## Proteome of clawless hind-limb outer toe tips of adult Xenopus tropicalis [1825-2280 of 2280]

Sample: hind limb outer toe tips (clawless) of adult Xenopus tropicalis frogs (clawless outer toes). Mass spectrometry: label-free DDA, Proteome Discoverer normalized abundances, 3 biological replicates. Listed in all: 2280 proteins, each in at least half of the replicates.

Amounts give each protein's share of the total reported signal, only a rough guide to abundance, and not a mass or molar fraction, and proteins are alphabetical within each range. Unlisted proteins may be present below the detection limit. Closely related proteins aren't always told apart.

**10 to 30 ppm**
• A0A803J363, Glucosylceramidase
• A0A803JUZ5, Plakophilin-2
• aass, Alpha-aminoadipic semialdehyde synthase, mitochondrial
• acss2.1, propionate--CoA ligase
• afg3l2, AFG3-like AAA ATPase 2
• agl, Glycogen debranching enzyme
• aldh1a3, Aldehyde dehydrogenase 1 family member A3
• ank2, ankyrin-2 isoform X8
• ap3s2, Arpin
• apip, Methylthioribulose-1-phosphate dehydratase
• arhgap17, Rho GTPase-activating protein 17
• arhgef1, Rho guanine nucleotide exchange factor 1
• asrgl1, Isoaspartyl peptidase/L-asparaginase
• atp6v0a1, V-type proton ATPase subunit a
• b2m, Beta-2-microglobulin
• c5, complement C5 precursor
• cab39, Calcium-binding protein 39
• camk1, Calcium/calmodulin-dependent protein kinase I
• caprin1, Cell cycle associated protein 1
• cars1, cysteine--tRNA ligase
• casp6, Caspase-6
• cfh, Complement factor H
• cldn1, Claudin
• col21a1, collagen alpha-1(XXI) chain
• csdc2, Csdc2 protein
• cspg4, Chondroitin Sulfate proteoglycan 4
• cul3, Cullin-3
• czib, CXXC motif containing zinc binding protein
• dab2, Dab, mitogen-responsive phosphoprotein, homolog 2
• dbt, Dihydrolipoamide acetyltransferase component of pyruvate dehydrogenase complex
• dcun1d1, DCN1-like protein
• decr1, 2,4-dienoyl-CoA reductase 1
• dlg1, Disks large homolog 1
• eea1, early endosome antigen 1 isoform X2
• eif4a2, RNA helicase
• emc8, COX4 neighbor
• esyt1, Extended synaptotagmin-like protein 1
• faah.3, Fatty acid amide hydrolase, gene 3
• fech, Ferrochelatase
• fnbp1l, Formin-binding protein 1-like
• g3bp2, G3BP stress granule assembly factor 2
• gaa, lysosomal alpha-glucosidase isoform X1
• glrx, Glutaredoxin
• grik5-like.1, Glutamate receptor
• hagh, Hydroxyacylglutathione hydrolase, mitochondrial
• hnrnph3, Hnrnph3 protein
• hspa14, Heat shock 70 kDa protein 14
• idi1, isopentenyl-diphosphate Delta-isomerase
• impa1, Inositol-1-monophosphatase
• inpp1, 3-hydroxyisobutyryl-CoA hydrolase, mitochondrial
• irf2bpl, Interferon regulatory factor 2-binding protein-like
• kpna6, Importin subunit alpha
• larp1, la-related protein 1 isoform X3
• lima1, LIM domain and actin-binding protein 1 isoform X2
• lin54, Protein lin-54 homolog
• lnpep, Aminopeptidase
• LOC100158600, vesicle-fusing ATPase
• LOC100485203, Vacuolar fusion protein MON1 homolog B
• LOC100492889, Nicotinamide N-methyltransferase
• LOC100492966, A.superbus venom factor 1
• LOC100495931, E3 ubiquitin-protein ligase TRIM7
• LOC116407719, xenoxin-1-like
• lrpap1, LOC100038258 protein
• lrrc47, LOC100145802 protein
• lsm14a, Protein LSM14 homolog A
• lypla1, palmitoyl-protein hydrolase
• man2b1, Alpha-mannosidase
• mapk13, Mitogen-activated protein kinase 13
• mcm7, DNA replication licensing factor mcm7
• mhc1a, MHC class I antigen
• mpp1, 55 kDa erythrocyte membrane protein
• myh4, Myosin, heavy chain 4, skeletal muscle
• myl6, Myosin alkali light chain 6, smooth muscle form
• naa15, N-alpha-acetyltransferase 15, NatA auxiliary subunit
• napg, N-ethylmaleimide-sensitive factor attachment protein, gamma
• ncam1, Neural cell adhesion molecule 1
• nt5c2, Cytosolic purine 5'-nucleotidase
• nup93, Nuclear pore complex protein Nup93
• osbp, Oxysterol-binding protein
• papss2, 3'-phosphoadenosine 5'-phosphosulfate synthase 2
• pdcd5, Programmed cell death 5
• pdlim7, PDZ and LIM domain 7
• pitpna, Phosphatidylinositol transfer protein alpha
• pitrm1, Presequence protease, mitochondrial
• pld3, 5'-3' exonuclease PLD3
• pmm1, Phosphomannomutase
• pmpcb, Peptidase (Mitochondrial processing) beta
• por, NADPH--cytochrome P450 reductase
• ppp4r1, serine/threonine-protein phosphatase 4 regulatory subunit 1 isoform X1
• ppp6r1, Protein phosphatase 6 regulatory subunit 1
• prrc1, Protein PRRC1
• rab32, Ras-related protein Rab
• rap1gds1, RAP1, GTP-GDP dissociation stimulator 1
• rcc2, Regulator of chromosome condensation 2
• scpep1, Carboxypeptidase
• sec24a, SEC24 homolog A, COPII coat complex component
• sfxn1, Sidoreflexin
• slk, non-specific serine/threonine protein kinase
• smarcc2, SWI/SNF complex subunit SMARCC2 isoform X3
• snap23, Synaptosomal-associated protein
• snrnp40, Small nuclear ribonucleoprotein, U5 40kDa subunit
• sord, Sorbitol dehydrogenase
• srsf5a, serine/arginine-rich splicing factor 5 alpha isoform X1
• stxbp3, Syntaxin-binding protein 3
• tacc2, transforming acidic coiled-coil-containing protein 2 isoform X1
• taf15, MGC69517 protein
• tapbp, TAP binding protein (tapasin)
• tbcb, Tubulin-folding cofactor B
• tcaf1, TRPM8 channel-associated factor 2
• tcea1, Transcription elongation factor
• timm44, Mitochondrial import inner membrane translocase subunit TIM44
• tprg1, Tumor protein p63-regulated 1
• trap1, TNF receptor-associated protein 1
• trappc3, Trafficking protein particle complex subunit
• trex2, exodeoxyribonuclease III
• twf1, Twinfilin-1
• txndc9, Lysozyme g
• uap1, UDP-N-acetylglucosamine pyrophosphorylase 1
• uba2, SUMO-activating enzyme subunit 2
• ubr4, E3 ubiquitin-protein ligase UBR4 isoform X6
• usp12, Usp12 protein
• wars1, Tryptophan--tRNA ligase, cytoplasmic
• wasf2, Wiskott-Aldrich syndrome protein family member
• wbp2nl, WBP2 N-terminal-like
• XB990108, Cystatin-like
• XENTR_v900262953mg, VWFA domain-containing protein
• XENTR_v90030747mg, Vacuolar protein sorting-associated protein 28 homolog
• yes1, Tyrosine-protein kinase
• zc3h10, Zinc finger CCCH-type-containing 10

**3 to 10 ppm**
• A0A5G3JDL4, Carboxylic ester hydrolase
• A0A6I8R6B5, Purkinje cell protein 4
• A0A6I8SP73, Ig-like domain-containing protein
• A0A803JQG9, Poly [ADP-ribose] polymerase
• A0A803JZQ9, Poly [ADP-ribose] polymerase
• acaa1, Acetyl-CoA acyltransferase 1
• acad10, Acyl-CoA dehydrogenase family member 10
• acadvl, Acyl-CoA dehydrogenase very long chain
• acin1, apoptotic chromatin condensation inducer in the nucleus
• adprs, ADP-ribosylhydrolase ARH3
• adrm1, Proteasomal ubiquitin receptor ADRM1
• afdn, Afadin, adherens junction formation factor
• ag1, Anterior gradient protein 1
• aktip, AKT-interacting protein
• aldh1a1, Aldehyde dehydrogenase 1 family member A1
• aldh1a2, Aldehyde dehydrogenase 1 family member A2
• amdhd2, N-acetylglucosamine-6-phosphate deacetylase
• ampd3, AMP deaminase
• ap2a2, AP-2 complex subunit alpha
• arl8a, ADP-ribosylation factor-like protein 8A
• arl8b, ADP ribosylation factor like GTPase 8B
• armc6, Armadillo repeat containing 6
• asl, LOC100127798 protein
• atox1, ATX1 antioxidant protein 1 homolog (Yeast)
• atp1a2, Sodium/potassium-transporting ATPase subunit alpha
• atp2a2, Calcium-transporting ATPase
• atp2b3, Calcium-transporting ATPase
• atp5if1, ATPase inhibitor, mitochondrial
• atp6v1c2, V-type proton ATPase subunit C
• atp6v1f, V-type proton ATPase subunit F
• b3gat2, Fibulin-7-like
• bag5, BAG cochaperone 5
• basp1, Brain abundant, membrane attached signal protein 1
• bcas1, Breast carcinoma-amplified sequence 1
• blvra, Biliverdin reductase A
• bsdc1, BSD domain-containing protein 1
• c1r, complement subcomponent C1r
• cadm1, Endoplasmic reticulum lectin 1
• camk2b, calcium/calmodulin-dependent protein kinase
• ccdc134, Coiled-coil domain-containing protein 134
• ccdc6, Coiled-coil domain containing 6
• cd37, Tetraspanin
• cdc5l, Cell division cycle 5 like
• cdca7l, Splicing factor 3B subunit 4
• cdk5, Cyclin-dependent kinase 5
• cert1, Ceramide transfer protein
• cfi, Complement factor I
• chadl, Chondroadherin like
• chd4, DNA helicase
• chmp2a, Charged multivesicular body protein 2a
• ciao1, Probable cytosolic iron-sulfur protein assembly protein CIAO1
• clec3b, C-type lectin domain family 3 member B
• clpx, Caseinolytic mitochondrial matrix peptidase chaperone subunit X
• cmbl, Carboxymethylenebutenolidase homolog
• col18a1, Col18a1-prov protein
• colgalt1, Collagen beta(1-O)galactosyltransferase 1
• cops2, COP9 signalosome complex subunit 2
• coq6, Ubiquinone biosynthesis monooxygenase COQ6, mitochondrial
• cpne2, Copine II
• crtap, Cartilage associated protein
• ctnnbl1, beta-catenin-like protein 1 isoform X1
• dcps, m7GpppX diphosphatase
• ddi2, Protein DDI1 homolog 2
• ddx42, RNA helicase
• dera, deoxyribose-phosphate aldolase
• dhrs12, Dehydrogenase/reductase (SDR family) member 12
• dhx9, RNA helicase
• dnajc12, DnaJ heat shock protein family (Hsp40) member C12
• dnase1l2, Deoxyribonuclease
• drg1, developmentally-regulated GTP-binding protein 1 isoform X1
• drp2, Drp2 protein
• ecm2, extracellular matrix protein 2
• eif3g, Eukaryotic translation initiation factor 3 subunit G
• eif4g3, Eukaryotic translation initiation factor 4 gamma, 3
• eif5b, Eukaryotic translation initiation factor 5B
• eml4, Echinoderm microtubule-associated protein-like 4
• evl, Aspartate beta-hydroxylase
• exoc7, Exocyst complex component 7
• exosc2, Ribosomal RNA-processing protein 4
• exosc7, Exosome component 7
• f12, Coagulation factor 12 (Hageman factor)
• fam53c, Family with sequence similarity 53 member C
• fam83g, Family with sequence similarity 83 member G
• fkbp11, peptidylprolyl isomerase
• flii, FLII actin remodeling protein
• fn1, Fibronectin
• fndc1, Fibronectin type III domain containing 1
• fth1.1, Ferritin
• gbp3, guanylate-binding protein 1
• glod5, Glyoxalase domain-containing protein 5
• gmfg, Glia maturation factor
• gnaq, Guanine nucleotide-binding protein (G protein), q polypeptide
• gnl3, Guanine nucleotide-binding protein-like 3
• golga2, Golgin A2
• gpd1, Glycerol-3-phosphate dehydrogenase
• grn, Granulin
• gusb, Glucuronidase beta
• h2az1, Histone H2A
• hdac1, Histone deacetylase
• hdhd1a1, Haloacid dehalogenase-like hydrolase domain containing 1A
• hip1r, Huntingtin interacting protein 1 related
• hnrnpr, heterogeneous nuclear ribonucleoprotein R isoform X2
• hsd17b4, peroxisomal multifunctional enzyme type 2
• hsd17b8, Hydroxysteroid (17-beta) dehydrogenase 8
• hspb6, Heat shock protein family B (small) member 6
• hsph1, Heat shock protein 105 kDa
• idua, alpha-L-iduronidase isoform X2
• inpp5a.1, inositol-polyphosphate 5-phosphatase
• ipo4, Importin 4
• ipo9, LOC100036619 protein
• irf2bp2, Interferon regulatory factor 2-binding protein 2
• itga7, integrin alpha-7 isoform X1
• itpa, Inosine triphosphate pyrophosphatase
• itpka, Kinase
• izumo1r, IZUMO1 receptor, JUNO
• krt56, keratin-3, type I cytoskeletal 51 kDa-like
• lama5, laminin subunit alpha-5 isoform X1
• lancl1, LanC lantibiotic synthetase component C-like 1 (Bacterial)
• lman2l, Lman2l protein
• lmo7, LIM domain only protein 7 isoform X11
• LOC100145591, maleylacetoacetate isomerase
• LOC100488564, Dysferlin
• LOC100489901, WAP four-disulfide core domain protein 5
• LOC100492000, Fish-egg lectin-like
• LOC100494753, ATP-dependent translocase ABCB1
• LOC100496035, Uncharacterized protein LOC100496035
• LOC101730404, alpha-2-macroglobulin-like protein 1
• LOC101731924, nicotinamide N-methyltransferase
• LOC101733556, ADP-ribosyl cyclase/cyclic ADP-ribose hydrolase 1
• LOC101734536, cysteine-rich venom protein 1-like
• LOC113465273, Uncharacterized protein LOC113465273
• LOC116406486, probable cation-transporting ATPase 13A4
• LOC116409724, Uncharacterized protein LOC116409724
• LOC116410826, Keratin-associated protein 10-4-like
• LOC116411092, enolase-phosphatase E1-like
• LOC394897, Carboxylic ester hydrolase
• LOC496939, Elongation factor 1-delta
• LOC549411, aminoacyl-tRNA hydrolase
• LOC734139, novel aldo-keto reductase family 1 c (Akr1c) protein isoform X1
• lrba, lipopolysaccharide-responsive and beige-like anchor protein
• lrrc15, Leucine-rich repeat-containing 15
• lrrc59, Leucine-rich repeat-containing protein 59
• lrrfip2, leucine-rich repeat flightless-interacting protein 2 isoform X9
• mapk8, Stress-activated protein kinase JNK
• mars1, Methionine--tRNA ligase, cytoplasmic
• mcee, Methylmalonyl-CoA epimerase
• mcm2, DNA replication licensing factor MCM2
• meltf, Melanotransferrin
• MGC147490, Uncharacterized protein LOC780335
• MGC76092, Uncharacterized protein LOC394917 isoform X2
• mhc2-dcb, Ig-like domain-containing protein
• mki67, proliferation marker protein Ki-67 isoform X8
• mri1, Methylthioribose-1-phosphate isomerase
• mta2, Metastasis-associated 1 family member 2
• mthfd1l, formate--tetrahydrofolate ligase
• myh3, Myosin, heavy polypeptide 2, skeletal muscle, adult
• myl4, LOC100124786 protein
• myo1a, Myosin IA
• myo1e.2, Myosin IE, gene 2
• naxd, ATP-dependent (S)-NAD(P)H-hydrate dehydratase
• ncstn, Nicastrin
• nfix, Nuclear factor 1
• nfs1, Cysteine desulfurase, mitochondrial
• nfu1, NFU1 iron-sulfur cluster scaffold homolog, mitochondrial
• nit2, Nit2 protein
• noxa1, NADPH oxidase activator 1
• nsun2, tRNA (cytosine(34)-C(5))-methyltransferase
• nt5e, 5'-nucleotidase
• nudt19, Acyl-coenzyme A diphosphatase NUDT19
• nup43, Nucleoporin 43kDa
• nxf1, Nuclear RNA export factor 1
• nxn, Nucleoredoxin
• oat.2, ornithine aminotransferase
• opa1, Dynamin-like 120 kDa protein, mitochondrial
• p4ha2, procollagen-proline 4-dioxygenase
• pak1, non-specific serine/threonine protein kinase
• pcbd2, 4a-hydroxytetrahydrobiopterin dehydratase
• pds5b, LOC100135353 protein
• pecr, RING-type E3 ubiquitin transferase
• pfas, phosphoribosylformylglycinamidine synthase
• pgrmc2, membrane-associated progesterone receptor component 2
• phyhd1, LOC100135401 protein
• picalm, Phosphatidylinositol binding clathrin assembly protein
• pip4k2a, Phosphatidylinositol-5-phosphate 4-kinase, type II, alpha
• plec, plectin isoform X9
• plod3, procollagen-lysine 5-dioxygenase
• plxnb2, Plexin B2
• podn, Podocan
• polr2c, DNA-directed RNA polymerase II subunit RPB3
• ppp2r2d, Serine/threonine-protein phosphatase 2A 55 kDa regulatory subunit B
• ppp4c, Serine/threonine-protein phosphatase 4 catalytic subunit
• ppp6r3, Protein phosphatase 6 regulatory subunit 3
• proc, Protein C, inactivator of coagulation factors Va and VIIIa
• prpsap2, Phosphoribosyl pyrophosphate synthase-associated protein 2
• psmd9, 26S proteasome non-ATPase regulatory subunit 9
• pwp1, PWP1 homolog, endonuclein
• rab1a, RAB1A, member RAS oncogene family
• rab23, RAB23, member RAS oncogene family
• rab2b, Rab2b, member Ras oncogene family
• rab8a, RAB8A, member RAS oncogene family
• ranbp2, RAN binding protein 2
• rangrf, RAN guanine nucleotide release factor
• rbfox2, RNA binding protein fox-1 homolog
• rbm45, RNA-binding protein 45 isoform X2
• rdx, Radixin
• rela, V-rel avian reticuloendotheliosis viral oncogene homolog A
• rhbg, Ammonium transporter Rh type B
• rhob, Ras homolog family member B
• rhoc, Novel Rho protein
• rpa1, Replication protein A subunit
• rpl36a, ribosomal protein L36a
• scamp2, Secretory carrier-associated membrane protein
• septin6, Septin
• serpinb10, Serpin peptidase inhibitor, clade B (ovalbumin), member 10
• sf1, Branchpoint-bridging protein
• sf3b2, Splicing factor 3b subunit 2
• sh3d21, SH3 domain containing 21
• sh3gl2, LOC100037852 protein
• siae, Sialic acid acetylesterase
• slc25a12, Slc25a12 protein
• slc25a4, ADP/ATP translocase
• smad2, Mothers against decapentaplegic homolog
• smarcc1, SWI/SNF complex subunit SMARCC1
• smc1a, Structural maintenance of chromosomes protein
• snx5, Sorting nexin
• snx9, Sorting nexin
• sphk2, PDZ and LIM domain 4
• srprb, Signal recognition particle receptor subunit beta
• srrm1, serine/arginine repetitive matrix protein 1 isoform X2
• ssbp1, Single-stranded DNA-binding protein 1, mitochondrial
• stat1, Signal transducer and activator of transcription
• stat3.1, Signal transducer and activator of transcription
• stt3a, dolichyl-diphosphooligosaccharide--protein glycotransferase
• stxbp2, Syntaxin binding protein 1
• sugt1, SGT1, suppressor of G2 allele of SKP1
• sult1a1, Sulfotransferase
• sumf1, Sulfatase-modifying factor 1
• surf4.1, Surfeit locus protein 4
• synpo2, synaptopodin-2
• tbl1xr1, F-box-like/WD repeat-containing protein TBL1XR1
• tcp11l1, T-complex protein 11-like protein 1
• tial1, Nucleolysin TIAR
• tjp1, Tight junction protein 1
• tmod2, LOC100127704 protein
• tnpo1, Transportin 1
• tomm40, Mitochondrial import receptor subunit TOM40 homolog
• tp63, Cellular tumor antigen p53
• tpp1, Tripeptidyl-peptidase 1
• trim16, Tripartite motif containing 16
• trpv2, Transient receptor potential cation channel, subfamily V, member 2
• tspan14, Tetraspanin
• tstd1, Thiosulfate sulfurtransferase (rhodanese)-like domain containing 1
• ttc38, Tetratricopeptide repeat protein 38
• tubal3.1, Tubulin alpha chain
• tubb2b, Tubulin beta chain
• tubb3, Tubulin beta chain
• tymp, Thymidine phosphorylase
• ubxn7, UBX domain-containing protein 7
• uevld, ubiquitin-conjugating enzyme E2 variant 3 isoform X1
• ufl1, E3 UFM1-protein ligase 1
• ugt1a1, 14-3-3 protein gamma
• umps, Uridine 5'-monophosphate synthase
• usp9x, ubiquitinyl hydrolase 1
• vwf, von Willebrand factor
• XB5734592, LOC548369 protein
• XB5885308, Provisional ortholog of nuclear receptor coactivator 5
• XB5992952, Provisional ortholog of ADP dependent glucokinase
• XENTR_v90027272mg, ribose-5-phosphate isomerase
• XENTR_v900283715mg, IgGFc-binding protein
• XENTR_v90029562mg, B30.2/SPRY domain-containing protein
• XENTR_v90030318mg, NNMT/PNMT/TEMT family protein
• XENTR_v90030382mg, Sacchrp_dh_NADP domain-containing protein
• XENTR_v90030767mg, DCC-interacting protein 13-alpha
• xrcc6, Thyroid autoantigen 70kDa (Ku antigen)
• zmpste24, CAAX prenyl protease

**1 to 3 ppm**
• A0A803J1W5, IF rod domain-containing protein
• ap1g1, AP-1 complex subunit gamma
• atp6v1b1, Vacuolar proton pump subunit B
• bckdk, Protein-serine/threonine kinase
• birc6, baculoviral IAP repeat-containing protein 6 isoform X3
• cpsf7, cleavage and polyadenylation specificity factor subunit 7 isoform X2
• cpt1al, carnitine O-palmitoyltransferase
• dnajb6, DnaJ homolog subfamily B member 6
• fbp2, fructose-bisphosphatase
• gls2, glutaminase
• gna14, Guanine nucleotide binding protein (G protein), alpha 14
• gnao1, G protein subunit alpha o1
• gnb3, Guanine nucleotide binding protein, beta 3
• gsta4, glutathione transferase
• inf2, inverted formin-2 isoform X4
• lman2, Lectin, mannose-binding 2
• lmf2, Lipase maturation factor 2
• LOC100145082, Sulfotransferase
• LOC100491968, Complement C3
• LOC105945597, pregnancy zone protein
• LOC105946148, keratin, type II cytoskeletal I
• LOC108645628, Uncharacterized LOC108645628
• LOC116410405, Carboxylic ester hydrolase
• LOC116412074, nicotinamide N-methyltransferase-like
• LOC448367, ficolin-like isoform X2
• lsp1, Lymphocyte-specific protein 1
• mgc88898, MGC88898 protein isoform X1
• mta1, Metastasis associated 1
• myo6, Unconventional myosin-VI
• nap1l4, Nucleosome assembly protein 1-like 4
• ncapg2, Non-SMC condensin II complex subunit G2
• nup153, Nucleoporin 153kDa
• osbpl2, Oxysterol-binding protein
• osbpl6, Oxysterol-binding protein
• papln, Papilin, proteoglycan-like sulfated glycoprotein
• pgm3, Phosphoacetylglucosamine mutase
• plcb4, 1-phosphatidylinositol 4,5-bisphosphate phosphodiesterase
• pole3, DNA polymerase epsilon subunit 3
• pon2, Paraoxonase
• ppif, Peptidyl-prolyl cis-trans isomerase
• qpct, glutaminyl-peptide cyclotransferase
• rab3d, Ras-related protein Rab-3
• rbbp4, Histone-binding protein RBBP4
• rcn1, Reticulocalbin 1
• sec24d, SEC24 homolog D, COPII coat complex component
• sqstm1, Sqstm1 protein
• tmem40, Transmembrane protein 40
• tpst2, Protein-tyrosine sulfotransferase
• vapa, Vesicle-associated membrane protein-associated protein A
• ywhah, 14-3-3 protein eta

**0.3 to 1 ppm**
• atp13a1, ATPase type 13A1
• slc9a3r2, Na(+)/H(+) exchange regulatory cofactor NHE-RF